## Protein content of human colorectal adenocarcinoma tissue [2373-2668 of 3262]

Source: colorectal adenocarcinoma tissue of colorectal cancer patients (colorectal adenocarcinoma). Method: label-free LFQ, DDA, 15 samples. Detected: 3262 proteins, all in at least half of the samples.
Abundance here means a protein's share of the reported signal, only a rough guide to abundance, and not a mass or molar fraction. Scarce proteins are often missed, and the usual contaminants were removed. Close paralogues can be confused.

2373. PGLYRP1, Peptidoglycan recognition protein 1  18 ppm
2374. GPRC5A, Retinoic acid-induced protein 3  18 ppm
2375. RAP2B, Ras-related protein Rap-2b  18 ppm
2376. CSNK2A2, Casein kinase II subunit alpha'  18 ppm
2377. POLR2A, DNA-directed RNA polymerase II subunit RPB1  18 ppm
2378. TOM1L2, TOM1-like protein 2  18 ppm
2379. CSNK1A1, Casein kinase I isoform alpha  18 ppm
2380. RAB31, Ras-related protein Rab-31  18 ppm
2381. DARS2, Aspartate--tRNA ligase, mitochondrial  18 ppm
2382. DFFA, DNA fragmentation factor subunit alpha  18 ppm
2383. WDFY1, WD repeat and FYVE domain-containing protein 1  18 ppm
2384. GMFG, Glia maturation factor gamma  18 ppm
2385. LTBP2, Latent-transforming growth factor beta-binding protein 2  18 ppm
2386. RAB5A, Ras-related protein Rab-5A  18 ppm
2387. GNPAT, Dihydroxyacetone phosphate acyltransferase  18 ppm
2388. PIP4K2C, Phosphatidylinositol 5-phosphate 4-kinase type-2 gamma  18 ppm
2389. FAM3C, Protein FAM3C  18 ppm
2390. RHOT2, Mitochondrial Rho GTPase 2  18 ppm
2391. EPB41L1, Band 4.1-like protein 1  18 ppm
2392. UQCRQ, Cytochrome b-c1 complex subunit 8  18 ppm
2393. TOP2A, DNA topoisomerase 2-alpha  18 ppm
2394. COG8, Conserved oligomeric Golgi complex subunit 8  18 ppm
2395. CBX5, Chromobox protein homolog 5  18 ppm
2396. H1-3, Histone H1.3  18 ppm
2397. STAT6, Signal transducer and activator of transcription 6  18 ppm
2398. IBA57, Iron-sulfur cluster assembly factor IBA57, mitochondrial  18 ppm
2399. NAA50, N-alpha-acetyltransferase 50  18 ppm
2400. RDX, Radixin  18 ppm
2401. SPTLC2, Serine palmitoyltransferase 2  17 ppm
2402. KLC4, Kinesin light chain 4  17 ppm
2403. PCNP, PEST proteolytic signal-containing nuclear protein  17 ppm
2404. BAG1, BAG family molecular chaperone regulator 1  17 ppm
2405. LACTB2, Endoribonuclease LACTB2  17 ppm
2406. HSD11B2, 11-beta-hydroxysteroid dehydrogenase type 2  17 ppm
2407. RPIA, Ribose-5-phosphate isomerase  17 ppm
2408. GPHN, Gephyrin  17 ppm
2409. THOC2, THO complex subunit 2  17 ppm
2410. GSKIP, GSK3B-interacting protein  17 ppm
2411. ALDH1L1, Cytosolic 10-formyltetrahydrofolate dehydrogenase  17 ppm
2412. NBEAL2, Neurobeachin-like protein 2  17 ppm
2413. BAX, Apoptosis regulator BAX  17 ppm
2414. ATAD1, Outer mitochondrial transmembrane helix translocase  17 ppm
2415. CFI, Complement factor I  17 ppm
2416. LAMTOR2, Ragulator complex protein LAMTOR2  17 ppm
2417. UBA7, Ubiquitin-like modifier-activating enzyme 7  17 ppm
2418. PPM1G, Protein phosphatase 1G  17 ppm
2419. TOMM20, Mitochondrial import receptor subunit TOM20 homolog  17 ppm
2420. NME3, Nucleoside diphosphate kinase 3  17 ppm
2421. CUL2, Cullin-2  17 ppm
2422. PAWR, PRKC apoptosis WT1 regulator protein  17 ppm
2423. SF3A2, Splicing factor 3A subunit 2  17 ppm
2424. SCAMP2, Secretory carrier-associated membrane protein 2  17 ppm
2425. TOR1AIP1, Torsin-1A-interacting protein 1  17 ppm
2426. TXLNA, Alpha-taxilin  17 ppm
2427. FTO, Alpha-ketoglutarate-dependent dioxygenase FTO  17 ppm
2428. CELF2, CUGBP Elav-like family member 2  17 ppm
2429. ZNF207, BUB3-interacting and GLEBS motif-containing protein ZNF207  17 ppm
2430. DAD1, Dolichyl-diphosphooligosaccharide--protein glycosyltransferase subunit DAD1  17 ppm
2431. SPTB, Spectrin beta chain, erythrocytic  17 ppm
2432. PTRH2, Peptidyl-tRNA hydrolase 2, mitochondrial  17 ppm
2433. SLC27A2, Long-chain fatty acid transport protein 2  17 ppm
2434. GOLPH3L, Golgi phosphoprotein 3-like  17 ppm
2435. STX12, Syntaxin-12  17 ppm
2436. FABP3, Fatty acid-binding protein, heart  17 ppm
2437. TIMM13, Mitochondrial import inner membrane translocase subunit Tim13  17 ppm
2438. THOC6, THO complex subunit 6  17 ppm
2439. NQO2, Ribosyldihydronicotinamide dehydrogenase [quinone]  17 ppm
2440. RAB3D, Ras-related protein Rab-3D  17 ppm
2441. NPTN, Neuroplastin  17 ppm
2442. PHF5A, PHD finger-like domain-containing protein 5A  17 ppm
2443. RSL1D1, Ribosomal L1 domain-containing protein 1  17 ppm
2444. PRPSAP2, Phosphoribosyl pyrophosphate synthase-associated protein 2  17 ppm
2445. BACC1, BPTF-associated chromatin complex component 1  16 ppm
2446. GNAQ, Guanine nucleotide-binding protein G(q) subunit alpha  16 ppm
2447. CSTF1, Cleavage stimulation factor subunit 1  16 ppm
2448. ARHGEF16, Rho guanine nucleotide exchange factor 16  16 ppm
2449. ALDH4A1, Delta-1-pyrroline-5-carboxylate dehydrogenase, mitochondrial  16 ppm
2450. SLC25A22, Mitochondrial glutamate carrier 1  16 ppm
2451. ATP8, ATP synthase protein 8  16 ppm
2452. PGAM5, Serine/threonine-protein phosphatase PGAM5, mitochondrial  16 ppm
2453. PFKFB2, 6-phosphofructo-2-kinase/fructose-2,6-bisphosphatase 2  16 ppm
2454. CLYBL, Citramalyl-CoA lyase, mitochondrial  16 ppm
2455. BABAM1, BRISC and BRCA1-A complex member 1  16 ppm
2456. ADPRS, ADP-ribosylhydrolase ARH3  16 ppm
2457. TAX1BP3, Tax1-binding protein 3  16 ppm
2458. NUDT4/NUDT11/NUDT10, Diphosphoinositol polyphosphate phosphohydrolase 2  16 ppm
2459. MRPL11, Large ribosomal subunit protein uL11m  16 ppm
2460. MRPL4, Large ribosomal subunit protein uL4m  16 ppm
2461. GTPBP4, GTP-binding protein 4  16 ppm
2462. KIAA2013, Uncharacterized protein KIAA2013  16 ppm
2463. SNW1, SNW domain-containing protein 1  16 ppm
2464. BPGM, Bisphosphoglycerate mutase  16 ppm
2465. SNRPC, U1 small nuclear ribonucleoprotein C  16 ppm
2466. CPN2, Carboxypeptidase N subunit 2  16 ppm
2467. PPIL1, Peptidyl-prolyl cis-trans isomerase-like 1  16 ppm
2468. ATP2A3, Sarcoplasmic/endoplasmic reticulum calcium ATPase 3  16 ppm
2469. VPS11, Vacuolar protein sorting-associated protein 11 homolog  16 ppm
2470. WASHC2C/WASHC2A, WASH complex subunit 2C  16 ppm
2471. CD109, CD109 antigen  16 ppm
2472. GCSH, Glycine cleavage system H protein, mitochondrial  16 ppm
2473. PRKAR2B, cAMP-dependent protein kinase type II-beta regulatory subunit  16 ppm
2474. DKFZp686G11190, Uncharacterized protein DKFZp686G11190  16 ppm
2475. KCNAB2, Voltage-gated potassium channel subunit beta-2  16 ppm
2476. TFAM, Transcription factor A, mitochondrial  16 ppm
2477. U2SURP, U2 snRNP-associated SURP motif-containing protein  16 ppm
2478. LARS2, Leucine--tRNA ligase, mitochondrial  16 ppm
2479. GUK1, Guanylate kinase  16 ppm
2480. ADA, Adenosine deaminase  16 ppm
2481. ATG3, Ubiquitin-like-conjugating enzyme ATG3  16 ppm
2482. OGT, UDP-N-acetylglucosamine--peptide N-acetylglucosaminyltransferase 110 kDa subunit  16 ppm
2483. SF3B6, Splicing factor 3B subunit 6  16 ppm
2484. VWA8, von Willebrand factor A domain-containing protein 8  16 ppm
2485. HDGFL2, Hepatoma-derived growth factor-related protein 2  16 ppm
2486. KPNA2, Importin subunit alpha-1  16 ppm
2487. PRKG1, cGMP-dependent protein kinase 1  16 ppm
2488. ROCK1, Rho-associated protein kinase 1  16 ppm
2489. EPS8, Epidermal growth factor receptor kinase substrate 8  15 ppm
2490. VPS33A, Vacuolar protein sorting-associated protein 33A  15 ppm
2491. DPEP1, Dipeptidase 1  15 ppm
2492. ARHGAP4, Rho GTPase-activating protein 4  15 ppm
2493. PC, Pyruvate carboxylase, mitochondrial  15 ppm
2494. CASP3, Caspase-3  15 ppm
2495. SNAP23, Synaptosomal-associated protein 23  15 ppm
2496. PTPN23, Tyrosine-protein phosphatase non-receptor type 23  15 ppm
2497. LPXN, Leupaxin  15 ppm
2498. EXOC2, Exocyst complex component 2  15 ppm
2499. RABL6, Rab-like protein 6  15 ppm
2500. ENTPD1, Ectonucleoside triphosphate diphosphohydrolase 1  15 ppm
2501. ATP6V1F, V-type proton ATPase subunit F  15 ppm
2502. COMMD3, COMM domain-containing protein 3  15 ppm
2503. RAE1, mRNA export factor RAE1  15 ppm
2504. MRPL10, Large ribosomal subunit protein uL10m  15 ppm
2505. MAP1B, Microtubule-associated protein 1B  15 ppm
2506. PDS5A, Sister chromatid cohesion protein PDS5 homolog A  15 ppm
2507. RAI14, Ankycorbin  15 ppm
2508. B3KW79, Carboxypeptidase  15 ppm
2509. ZFPL1, Zinc finger protein-like 1  15 ppm
2510. STX4, Syntaxin-4  15 ppm
2511. BCCIP, BRCA2 and CDKN1A-interacting protein  15 ppm
2512. BRK1, Protein BRICK1  15 ppm
2513. SNX4, Sorting nexin-4  15 ppm
2514. OAS3, 2'-5'-oligoadenylate synthase 3  15 ppm
2515. CTPS2, CTP synthase 2  15 ppm
2516. VPS37B, Vacuolar protein sorting-associated protein 37B  15 ppm
2517. NUDT16, U8 snoRNA-decapping enzyme  15 ppm
2518. PDGFRB, Platelet-derived growth factor receptor beta  15 ppm
2519. LTBP1, Latent-transforming growth factor beta-binding protein 1  15 ppm
2520. SEC63, Translocation protein SEC63 homolog  15 ppm
2521. MRPL15, Large ribosomal subunit protein uL15m  15 ppm
2522. MOV10, Helicase MOV-10  15 ppm
2523. MRPL19, Large ribosomal subunit protein bL19m  15 ppm
2524. GALK2, N-acetylgalactosamine kinase  15 ppm
2525. TIGAR, Fructose-2,6-bisphosphatase TIGAR  15 ppm
2526. PRKACA, cAMP-dependent protein kinase catalytic subunit alpha  15 ppm
2527. PPP1R8, Nuclear inhibitor of protein phosphatase 1  15 ppm
2528. CCS, Copper chaperone for superoxide dismutase  15 ppm
2529. CBR3, Carbonyl reductase [NADPH] 3  15 ppm
2530. SLC44A1, Choline transporter-like protein 1  15 ppm
2531. HIGD1A, HIG1 domain family member 1A, mitochondrial  15 ppm
2532. RRS1, Ribosome biogenesis regulatory protein homolog  15 ppm
2533. EIF2B3, Translation initiation factor eIF2B subunit gamma  15 ppm
2534. MAP2K3, Dual specificity mitogen-activated protein kinase kinase 3  15 ppm
2535. PTPN1, Tyrosine-protein phosphatase non-receptor type 1  15 ppm
2536. DAB2, Disabled homolog 2  15 ppm
2537. RPL36, Large ribosomal subunit protein eL36  15 ppm
2538. FUT3/FUT5/FUT6, 3-galactosyl-N-acetylglucosaminide 4-alpha-L-fucosyltransferase FUT3  15 ppm
2539. STIM1, Stromal interaction molecule 1  15 ppm
2540. DCTN4, Dynactin subunit 4  15 ppm
2541. SERPINA6, Corticosteroid-binding globulin  15 ppm
2542. GUSB, Beta-glucuronidase  15 ppm
2543. GOLGA2, Golgin subfamily A member 2  15 ppm
2544. BAIAP2L1, BAR/IMD domain-containing adapter protein 2-like 1  15 ppm
2545. TMED4, Transmembrane emp24 domain-containing protein 4  14 ppm
2546. DHX30, ATP-dependent RNA helicase DHX30  14 ppm
2547. HMGA1, High mobility group protein HMG-I/HMG-Y  14 ppm
2548. SCPEP1, Retinoid-inducible serine carboxypeptidase  14 ppm
2549. SPON1, Spondin-1  14 ppm
2550. ILKAP, Integrin-linked kinase-associated serine/threonine phosphatase 2C  14 ppm
2551. STAB1, Stabilin-1  14 ppm
2552. RDH11, Retinol dehydrogenase 11  14 ppm
2553. OVCA2, Esterase OVCA2  14 ppm
2554. PLEKHA6, Pleckstrin homology domain-containing family A member 6  14 ppm
2555. RDH13, Retinol dehydrogenase 13  14 ppm
2556. ANG, Angiogenin  14 ppm
2557. ISLR, Immunoglobulin superfamily containing leucine-rich repeat protein  14 ppm
2558. ERAP2, Endoplasmic reticulum aminopeptidase 2  14 ppm
2559. PFDN1, Prefoldin subunit 1  14 ppm
2560. DUT, Deoxyuridine 5'-triphosphate nucleotidohydrolase, mitochondrial  14 ppm
2561. PGP, Glycerol-3-phosphate phosphatase  14 ppm
2562. GLRX5, Glutaredoxin-related protein 5, mitochondrial  14 ppm
2563. SPINT1, Kunitz-type protease inhibitor 1  14 ppm
2564. PM20D2, Xaa-Arg dipeptidase  14 ppm
2565. MAOB, Amine oxidase [flavin-containing] B  14 ppm
2566. P0DOX2, Immunoglobulin alpha-2 heavy chain  14 ppm
2567. HMOX1, Heme oxygenase 1  14 ppm
2568. MIEN1, Migration and invasion enhancer 1  14 ppm
2569. NUDCD1, NudC domain-containing protein 1  14 ppm
2570. SHTN1, Shootin-1  14 ppm
2571. NEK9, Serine/threonine-protein kinase Nek9  14 ppm
2572. MRPL1, Large ribosomal subunit protein uL1m  14 ppm
2573. ERLEC1, Endoplasmic reticulum lectin 1  14 ppm
2574. ALOX5AP, Arachidonate 5-lipoxygenase-activating protein  14 ppm
2575. WDR12, Ribosome biogenesis protein WDR12  14 ppm
2576. GIMAP4, GTPase IMAP family member 4  14 ppm
2577. MCMBP, Mini-chromosome maintenance complex-binding protein  14 ppm
2578. BUD31, Protein BUD31 homolog  14 ppm
2579. SLC27A3, Long-chain fatty acid transport protein 3  14 ppm
2580. ANXA13, Annexin A13  14 ppm
2581. NUCKS1, Nuclear ubiquitous casein and cyclin-dependent kinase substrate 1  14 ppm
2582. RRP12, RRP12-like protein  14 ppm
2583. BRCC3, Lys-63-specific deubiquitinase BRCC36  14 ppm
2584. SMAP, Small acidic protein  14 ppm
2585. PQBP1, Polyglutamine-binding protein 1  14 ppm
2586. ATXN10, Ataxin-10  14 ppm
2587. ADIRF, Adipogenesis regulatory factor  14 ppm
2588. ARFGAP1, ADP-ribosylation factor GTPase-activating protein 1  14 ppm
2589. SACM1L, Phosphatidylinositol-3-phosphatase SAC1  14 ppm
2590. ACOT11, Acyl-coenzyme A thioesterase 11  14 ppm
2591. XPO5, Exportin-5  14 ppm
2592. MTHFD1L, Monofunctional C1-tetrahydrofolate synthase, mitochondrial  14 ppm
2593. NDUFA7, NADH dehydrogenase [ubiquinone] 1 alpha subcomplex subunit 7  14 ppm
2594. TBC1D15, TBC1 domain family member 15  14 ppm
2595. S100B, Protein S100-B  14 ppm
2596. QPRT, Nicotinate-nucleotide pyrophosphorylase [carboxylating]  14 ppm
2597. GLUL, Glutamine synthetase  14 ppm
2598. ACSF3, Malonate--CoA ligase ACSF3, mitochondrial  14 ppm
2599. COQ5, 2-methoxy-6-polyprenyl-1,4-benzoquinol methylase, mitochondrial  14 ppm
2600. G9BZK0, Glyceraldehyde-3-phosphate dehydrogenase  14 ppm
2601. VPS4A, Vacuolar protein sorting-associated protein 4A  14 ppm
2602. WDR36, WD repeat-containing protein 36  14 ppm
2603. SRPK1, SRSF protein kinase 1  14 ppm
2604. SYNJ2BP-COX16, Cytochrome c oxidase assembly protein COX16 homolog, mitochondrial  14 ppm
2605. PTPN12, Tyrosine-protein phosphatase non-receptor type 12  14 ppm
2606. DYNLT3, Dynein light chain Tctex-type 3  14 ppm
2607. LYN, Tyrosine-protein kinase Lyn  14 ppm
2608. PALM2AKAP2, PALM2-AKAP2 fusion protein  14 ppm
2609. SQSTM1, Sequestosome-1  14 ppm
2610. RER1, Protein RER1  14 ppm
2611. GPX8, Probable glutathione peroxidase 8  14 ppm
2612. SCIN, Scinderin  14 ppm
2613. FN3KRP, Ketosamine-3-kinase  14 ppm
2614. CNOT2, CCR4-NOT transcription complex subunit 2  14 ppm
2615. UBAP2L, Ubiquitin-associated protein 2-like  14 ppm
2616. ZZEF1, Zinc finger ZZ-type and EF-hand domain-containing protein 1  13 ppm
2617. F12, Coagulation factor XII  13 ppm
2618. SWAP70, Switch-associated protein 70  13 ppm
2619. SPATS2L, SPATS2-like protein  13 ppm
2620. TIA1, Cytotoxic granule associated RNA binding protein TIA1  13 ppm
2621. MPC1, Mitochondrial pyruvate carrier 1  13 ppm
2622. HDAC2, Histone deacetylase 2  13 ppm
2623. EXOC4, Exocyst complex component 4  13 ppm
2624. UBLCP1, Ubiquitin-like domain-containing CTD phosphatase 1  13 ppm
2625. UFD1, Ubiquitin recognition factor in ER-associated degradation protein 1  13 ppm
2626. CD47, Leukocyte surface antigen CD47  13 ppm
2627. ACTR10, Actin-related protein 10  13 ppm
2628. GIPC1, PDZ domain-containing protein GIPC1  13 ppm
2629. GTF2B, Transcription initiation factor IIB  13 ppm
2630. DDI2, Protein DDI1 homolog 2  13 ppm
2631. DNAJC10, DnaJ homolog subfamily C member 10  13 ppm
2632. AGO2, Protein argonaute-2  13 ppm
2633. HLA-DPA1, HLA class II histocompatibility antigen, DP alpha 1 chain  13 ppm
2634. MRPL53, Large ribosomal subunit protein mL53  13 ppm
2635. PROS1, Vitamin K-dependent protein S  13 ppm
2636. STAU1, Double-stranded RNA-binding protein Staufen homolog 1  13 ppm
2637. LSS, Lanosterol synthase  13 ppm
2638. PBLD, Phenazine biosynthesis-like domain-containing protein  13 ppm
2639. CAMP, Cathelicidin antimicrobial peptide  13 ppm
2640. PLD3, 5'-3' exonuclease PLD3  13 ppm
2641. SERPINA4, Kallistatin  13 ppm
2642. GGA1, ADP-ribosylation factor-binding protein GGA1  13 ppm
2643. PLP2, Proteolipid protein 2  13 ppm
2644. ALDH1A3, Retinaldehyde dehydrogenase 3  13 ppm
2645. AP2S1, AP-2 complex subunit sigma  13 ppm
2646. ARFGAP2, ADP-ribosylation factor GTPase-activating protein 2  13 ppm
2647. TRADD, Tumor necrosis factor receptor type 1-associated DEATH domain protein  13 ppm
2648. RFTN1, Raftlin  13 ppm
2649. HLA-DMB, HLA class II histocompatibility antigen, DM beta chain  13 ppm
2650. POLR2B, DNA-directed RNA polymerase II subunit RPB2  13 ppm
2651. GSTZ1, Maleylacetoacetate isomerase  13 ppm
2652. C0LQF2, Deoxyribonuclease-2-alpha  13 ppm
2653. SREK1, Splicing regulatory glutamine/lysine-rich protein 1  13 ppm
2654. LEMD2, LEM domain-containing protein 2  13 ppm
2655. FLAD1, FAD synthase  13 ppm
2656. XPOT, Exportin-T  13 ppm
2657. BRIX1, Ribosome biogenesis protein BRX1 homolog  13 ppm
2658. AMPD2, AMP deaminase 2  13 ppm
2659. PLIN4, Perilipin-4  13 ppm
2660. THYN1, Thymocyte nuclear protein 1  13 ppm
2661. FCSK, L-fucose kinase  13 ppm
2662. CCDC22, Coiled-coil domain-containing protein 22  13 ppm
2663. SRRM1, Serine/arginine repetitive matrix protein 1  13 ppm
2664. MRPL3, Large ribosomal subunit protein uL3m  13 ppm
2665. SMCHD1, Structural maintenance of chromosomes flexible hinge domain-containing protein 1  13 ppm
2666. HTATSF1, 17S U2 SnRNP complex component HTATSF1  13 ppm
2667. CC2D1A, Coiled-coil and C2 domain-containing protein 1A  13 ppm
2668. GALNT4, Polypeptide N-acetylgalactosaminyltransferase 4  13 ppm